Hsp90α-knockout HEK293T cells after one day at 39 °C compared with 37 °C (rows 1–180 of 722)

HEK293T cells lacking Hsp90α, made by CRISPR/Cas9 disruption of HSP90AA1, were grown for one day at 39 °C and compared with the same knockout cells at 37 °C. Hsp90α is the stress-inducible form of the cytosolic Hsp90 chaperone, and Hsp90β is the constitutive form. Hsp90 also holds the heat shock factor HSF1 in check.

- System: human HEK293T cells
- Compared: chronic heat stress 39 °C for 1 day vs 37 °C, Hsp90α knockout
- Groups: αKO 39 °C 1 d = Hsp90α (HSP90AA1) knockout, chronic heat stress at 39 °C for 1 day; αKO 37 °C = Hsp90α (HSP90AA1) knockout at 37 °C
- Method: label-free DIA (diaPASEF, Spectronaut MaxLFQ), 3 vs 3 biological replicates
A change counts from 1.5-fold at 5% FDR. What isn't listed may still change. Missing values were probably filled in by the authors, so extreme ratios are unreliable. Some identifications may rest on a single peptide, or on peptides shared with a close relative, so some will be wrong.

Of 7943 proteins compared, 281 were higher and 441 lower in “αKO 39 °C 1 d” than in “αKO 37 °C”.

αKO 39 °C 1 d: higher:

| Gene name | Protein name | Fold change | Consistent replicates |
| --- | --- | --- | --- |
| PABIR2 | PABIR family member 2 | 14x | 3/3 |
| SMIM8 | Small integral membrane protein 8 | 6.4x | 3/3 |
| FRMD6 | FERM domain-containing protein 6 | 5.9x | 3/3 |
| SELENOH | Selenoprotein H | 4.3x | 3/3 |
| ATF6B | Cyclic AMP-dependent transcription factor ATF-6 beta | 4.2x | 3/3 |
| PTCD2 | Pentatricopeptide repeat-containing protein 2, mitochondrial | 4x | 3/3 |
| SLC2A3/SLC2A14 | Solute carrier family 2, facilitated glucose transporter member 3 | 4x | 3/3 |
| SLC2A1 | Solute carrier family 2, facilitated glucose transporter member 1 | 3.6x | 3/3 |
| TROAP | Tastin | 3.5x | 3/3 |
| CLU | Clusterin | 3.4x | 3/3 |
| P4HA1 | Prolyl 4-hydroxylase subunit alpha-1 | 3.3x | 3/3 |
| BNIP3L | BCL2/adenovirus E1B 19 kDa protein-interacting protein 3-like | 3.2x | 3/3 |
| ACTA2 | Actin, aortic smooth muscle | 3.2x | 3/3 |
| CA5B | Carbonic anhydrase 5B, mitochondrial | 3.2x | 3/3 |
| SGO2 | Shugoshin 2 | 3.2x | 3/3 |
| GPX1 | Glutathione peroxidase 1 | 3.1x | 3/3 |
| KREMEN1 | Kremen protein 1 | 3.1x | 3/3 |
| ICE1 | Little elongation complex subunit 1 | 3x | 3/3 |
| POLD4 | DNA polymerase delta subunit 4 | 2.9x | 3/3 |
| APOE | Apolipoprotein E | 2.8x | 3/3 |
| DEPDC1 | DEP domain-containing protein 1A | 2.8x | 3/3 |
| TOPORS | E3 ubiquitin-protein ligase Topors | 2.7x | 3/3 |
| CDKN1A | Cyclin-dependent kinase inhibitor 1 | 2.7x | 3/3 |
| PLOD2 | Procollagen-lysine,2-oxoglutarate 5-dioxygenase 2 | 2.6x | 3/3 |
| GPR50 | Melatonin-related receptor | 2.5x | 3/3 |
| FAM83D | Protein FAM83D | 2.5x | 3/3 |
| CD302 | CD302 antigen | 2.5x | 3/3 |
| FGD1 | FYVE, RhoGEF and PH domain-containing protein 1 | 2.5x | 3/3 |
| NUSAP1 | Nucleolar and spindle-associated protein 1 | 2.5x | 3/3 |
| KIF20A | Kinesin-like protein KIF20A | 2.4x | 3/3 |
| COL2A1 | Collagen alpha-1(II) chain | 2.4x | 3/3 |
| TPX2 | Targeting protein for Xklp2 | 2.4x | 3/3 |
| HIDE1 | Protein HIDE1 | 2.4x | 3/3 |
| H1-0 | Histone H1.0 | 2.4x | 3/3 |
| ANLN | Anillin | 2.4x | 3/3 |
| CCNL2 | Cyclin-L2 | 2.3x | 3/3 |
| MAGED4 | Melanoma-associated antigen D4 | 2.3x | 3/3 |
| RBM23 | Probable RNA-binding protein 23 | 2.3x | 3/3 |
| TOP2A | DNA topoisomerase 2-alpha | 2.3x | 3/3 |
| DNAJB4 | DnaJ homolog subfamily B member 4 | 2.3x | 3/3 |
| AURKA | Aurora kinase A | 2.3x | 3/3 |
| CCNDBP1 | Cyclin-D1-binding protein 1 | 2.3x | 3/3 |
| SLC25A23 | Mitochondrial adenyl nucleotide antiporter SLC25A23 | 2.2x | 3/3 |
| SOX11/SOX4 | Transcription factor SOX-11 | 2.2x | 3/3 |
| GALNT11 | Polypeptide N-acetylgalactosaminyltransferase 11 | 2.2x | 3/3 |
| CDCA3 | Cell division cycle-associated protein 3 | 2.2x | 3/3 |
| P4HA2 | Prolyl 4-hydroxylase subunit alpha-2 | 2.2x | 3/3 |
| CHMP6 | Charged multivesicular body protein 6 | 2.2x | 3/3 |
| TMBIM6 | Bax inhibitor 1 | 2.2x | 3/3 |
| HOXA11 | Homeobox protein Hox-A11 | 2.2x | 3/3 |
| PPP2R3A | Serine/threonine-protein phosphatase 2A regulatory subunit B'' subunit alpha | 2.2x | 3/3 |
| SGO1 | Shugoshin 1 | 2.2x | 3/3 |
| VGLL4 | Transcription cofactor vestigial-like protein 4 | 2.2x | 3/3 |
| NAIF1 | Nuclear apoptosis-inducing factor 1 | 2.2x | 3/3 |
| RUFY2 | RUN and FYVE domain-containing protein 2 | 2.1x | 3/3 |
| PRKACB | cAMP-dependent protein kinase catalytic subunit beta | 2.1x | 3/3 |
| ICAM5 | Intercellular adhesion molecule 5 | 2.1x | 3/3 |
| FBLN1 | Fibulin-1 | 2.1x | 3/3 |
| ZNF608 | Zinc finger protein 608 | 2.1x | 3/3 |
| CKAP2 | Cytoskeleton-associated protein 2 | 2.1x | 3/3 |
| GON7 | EKC/KEOPS complex subunit GON7 | 2.1x | 3/3 |
| SMTN | Smoothelin | 2.1x | 3/3 |
| IREB2 | Iron-responsive element-binding protein 2 | 2.1x | 3/3 |
| GTF3C6 | General transcription factor 3C polypeptide 6 | 2.1x | 3/3 |
| JUN | Transcription factor Jun | 2.1x | 3/3 |
| GPX4 | Phospholipid hydroperoxide glutathione peroxidase GPX4 | 2.1x | 3/3 |
| CUEDC2 | CUE domain-containing protein 2 | 2.1x | 3/3 |
| C1QBP | Complement component 1 Q subcomponent-binding protein, mitochondrial | 2.1x | 3/3 |
| ZNF32 | Zinc finger protein 32 | 2x | 3/3 |
| GTSE1 | G2 and S phase-expressed protein 1 | 2x | 3/3 |
| TSPYL1 | Testis-specific Y-encoded-like protein 1 | 2x | 3/3 |
| KDM3A | Lysine-specific demethylase 3A | 2x | 3/3 |
| PABIR1 | PPP2R1A-PPP2R2A-interacting phosphatase regulator 1 | 2x | 3/3 |
| HOXA5 | Homeobox protein Hox-A5 | 2x | 3/3 |
| INCENP | Inner centromere protein | 2x | 3/3 |
| PLEKHA1 | Pleckstrin homology domain-containing family A member 1 | 2x | 3/3 |
| CKAP2L | Cytoskeleton-associated protein 2-like | 2x | 3/3 |
| TMEM68 | DGAT1/2-independent enzyme synthesizing storage lipids | 2x | 3/3 |
| CDCA8 | Borealin | 2x | 3/3 |
| PBXIP1 | Pre-B-cell leukemia transcription factor-interacting protein 1 | 2x | 3/3 |
| DNAJB2 | DnaJ homolog subfamily B member 2 | 2x | 3/3 |
| EIF4A2 | Eukaryotic initiation factor 4A-II | 2x | 3/3 |
| DNAJB9 | DnaJ homolog subfamily B member 9 | 2x | 3/3 |
| ATF7 | Cyclic AMP-dependent transcription factor ATF-7 | 2x | 3/3 |
| CCNB1 | G2/mitotic-specific cyclin-B1 | 1.9x | 3/3 |
| RAB2B | Ras-related protein Rab-2B | 1.9x | 3/3 |
| HOXC8 | Homeobox protein Hox-C8 | 1.9x | 3/3 |
| BIRC5 | Baculoviral IAP repeat-containing protein 5 | 1.9x | 3/3 |
| ZNF770 | Zinc finger protein 770 | 1.9x | 3/3 |
| DNAJB1 | DnaJ homolog subfamily B member 1 | 1.9x | 3/3 |

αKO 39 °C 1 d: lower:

| Gene | Protein name | Fold change | Consistent replicates |
| --- | --- | --- | --- |
| TBC1D32 | Protein broad-minded | 19x | 3/3 |
| FAR2 | Fatty acyl-CoA reductase 2 | 8.9x | 3/3 |
| N4BP2L2 | NEDD4-binding protein 2-like 2 | 6.4x | 3/3 |
| THAP4 | Peroxynitrite isomerase THAP4 | 6.1x | 3/3 |
| MID1IP1 | Mid1-interacting protein 1 | 5.2x | 3/3 |
| GSTM5 | Glutathione S-transferase Mu 5 | 4.9x | 3/3 |
| BCL2L12 | Bcl-2-like protein 12 | 4.8x | 3/3 |
| DDX28 | Probable ATP-dependent RNA helicase DDX28 | 4.7x | 3/3 |
| RLIG1 | RNA ligase 1 | 4.5x | 3/3 |
| HERPUD1 | Homocysteine-responsive endoplasmic reticulum-resident ubiquitin-like domain member 1 protein | 4.3x | 3/3 |
| DHFR | Dihydrofolate reductase | 4x | 3/3 |
| ADAT1 | tRNA-specific adenosine deaminase 1 | 4x | 3/3 |
| R3HDM4 | R3H domain-containing protein 4 | 3.9x | 3/3 |
| NT5C1A | Cytosolic 5'-nucleotidase 1A | 3.8x | 3/3 |
| TYMS | Thymidylate synthase | 3.8x | 3/3 |
| CYBA | Cytochrome b-245 light chain | 3.8x | 3/3 |
| FOXRED2 | FAD-dependent oxidoreductase domain-containing protein 2 | 3.7x | 3/3 |
| TRIM27 | Zinc finger protein RFP | 3.7x | 3/3 |
| ATRIP | ATR-interacting protein | 3.7x | 3/3 |
| NOA1 | Nitric oxide-associated protein 1 | 3.7x | 3/3 |
| NMRAL1 | NmrA-like family domain-containing protein 1 | 3.6x | 3/3 |
| ERAL1 | GTPase Era, mitochondrial | 3.5x | 3/3 |
| LCMT2 | tRNA wybutosine-synthesizing protein 4 | 3.4x | 3/3 |
| RBM3 | RNA-binding protein 3 | 3.4x | 3/3 |
| VHL | von Hippel-Lindau disease tumor suppressor | 3.4x | 3/3 |
| PDCD2 | Programmed cell death protein 2 | 3.2x | 3/3 |
| CHDH | Choline dehydrogenase, mitochondrial | 3.2x | 3/3 |
| MAGED1 | Melanoma-associated antigen D1 | 3.2x | 3/3 |
| ZBTB8OS | Protein archease | 3.2x | 3/3 |
| PTMA | Prothymosin alpha | 3.1x | 3/3 |
| GLUL | Glutamine synthetase | 3.1x | 3/3 |
| PRR5 | Proline-rich protein 5 | 3.1x | 3/3 |
| SLC7A11 | Cystine/glutamate transporter | 3x | 3/3 |
| UBE2T | Ubiquitin-conjugating enzyme E2 T | 3x | 3/3 |
| PTRH1 | Peptidyl-tRNA hydrolase | 2.9x | 3/3 |
| MAP3K6 | Mitogen-activated protein kinase kinase kinase 6 | 2.9x | 3/3 |
| ASNS | Asparagine synthetase [glutamine-hydrolyzing] | 2.9x | 3/3 |
| HMOX1 | Heme oxygenase 1 | 2.9x | 3/3 |
| GTPBP10 | GTP-binding protein 10 | 2.8x | 3/3 |
| FAR1 | Fatty acyl-CoA reductase 1 | 2.8x | 3/3 |
| AP5M1 | AP-5 complex subunit mu-1 | 2.8x | 3/3 |
| ANKRD52 | Serine/threonine-protein phosphatase 6 regulatory ankyrin repeat subunit C | 2.8x | 3/3 |
| NATD1 | Protein NATD1 | 2.8x | 3/3 |
| TUBGCP5 | Gamma-tubulin complex component 5 | 2.8x | 3/3 |
| SPRTN | DNA-dependent metalloprotease SPRTN | 2.8x | 3/3 |
| METTL2B | tRNA N(3)-cytidine methyltransferase METTL2B | 2.8x | 3/3 |
| SYT2 | Synaptotagmin-2 | 2.8x | 3/3 |
| RADX | RPA-related protein RADX | 2.8x | 3/3 |
| FANCA | Fanconi anemia group A protein | 2.7x | 3/3 |
| WRN | Bifunctional 3'-5' exonuclease/ATP-dependent helicase WRN | 2.6x | 3/3 |
| FBXO21 | F-box only protein 21 | 2.6x | 3/3 |
| EXOG | Nuclease EXOG, mitochondrial | 2.6x | 3/3 |
| FBXO9 | F-box only protein 9 | 2.6x | 3/3 |
| RNGTT | mRNA-capping enzyme | 2.6x | 3/3 |
| FPGS | Folylpolyglutamate synthase, mitochondrial | 2.6x | 3/3 |
| RAD54B | DNA repair and recombination protein RAD54B | 2.6x | 3/3 |
| MTERF3 | Transcription termination factor 3, mitochondrial | 2.6x | 3/3 |
| VCAN | Versican core protein | 2.6x | 3/3 |
| ZNF746/ZNF783/ZNF767P | Zinc finger protein 746 | 2.5x | 3/3 |
| FAM120B | Constitutive coactivator of peroxisome proliferator-activated receptor gamma | 2.5x | 3/3 |
| MYO19 | Unconventional myosin-XIX | 2.5x | 3/3 |
| TXNDC16 | Thioredoxin domain-containing protein 16 | 2.5x | 3/3 |
| NOB1 | RNA-binding protein NOB1 | 2.5x | 3/3 |
| TIPIN | TIMELESS-interacting protein | 2.5x | 3/3 |
| BRCA2 | Breast cancer type 2 susceptibility protein | 2.4x | 3/3 |
| TIMELESS | Protein timeless homolog | 2.4x | 3/3 |
| DNA2 | DNA replication ATP-dependent helicase/nuclease DNA2 | 2.4x | 3/3 |
| NADK | NAD kinase | 2.4x | 3/3 |
| AMOT | Angiomotin | 2.4x | 3/3 |
| ARRDC1 | Arrestin domain-containing protein 1 | 2.4x | 3/3 |
| FBXW8 | F-box/WD repeat-containing protein 8 | 2.4x | 3/3 |
| SETD4 | SET domain-containing protein 4 | 2.4x | 3/3 |
| PRORP | Mitochondrial ribonuclease P catalytic subunit | 2.4x | 3/3 |
| YAE1 | Protein YAE1 homolog | 2.3x | 3/3 |
| TRIT1 | tRNA dimethylallyltransferase | 2.3x | 3/3 |
| TSC22D3 | TSC22 domain family protein 3 | 2.3x | 3/3 |
| SMYD2 | N-lysine methyltransferase SMYD2 | 2.3x | 3/3 |
| ARMC6 | Armadillo repeat-containing protein 6 | 2.3x | 3/3 |
| DCAF16 | DDB1- and CUL4-associated factor 16 | 2.3x | 3/3 |
| PPP2R1B | Serine/threonine-protein phosphatase 2A 65 kDa regulatory subunit A beta isoform | 2.3x | 3/3 |
| POGLUT2 | Protein O-glucosyltransferase 2 | 2.3x | 3/3 |
| CCNE1 | G1/S-specific cyclin-E1 | 2.3x | 3/3 |
| ANKRD16 | Ankyrin repeat domain-containing protein 16 | 2.3x | 3/3 |
| SOX21 | Transcription factor SOX-21 | 2.3x | 3/3 |
| HSPG2 | Basement membrane-specific heparan sulfate proteoglycan core protein | 2.3x | 3/3 |
| AACS | Acetoacetyl-CoA synthetase | 2.3x | 3/3 |
| BRAT1 | Integrator complex assembly factor BRAT1 | 2.3x | 3/3 |
| FIRRM | FIGNL1-interacting regulator of recombination and mitosis | 2.3x | 3/3 |
| TTC27 | Tetratricopeptide repeat protein 27 | 2.3x | 3/3 |
| RADIL | Ras-associating and dilute domain-containing protein | 2.3x | 3/3 |

Several classic hypoxia-inducible proteins rise: the glucose transporters SLC2A1 and SLC2A3, P4HA1, PLOD2 and BNIP3L. The chaperones DNAJB1 and clusterin also rise, while the cold-inducible RBM3 falls.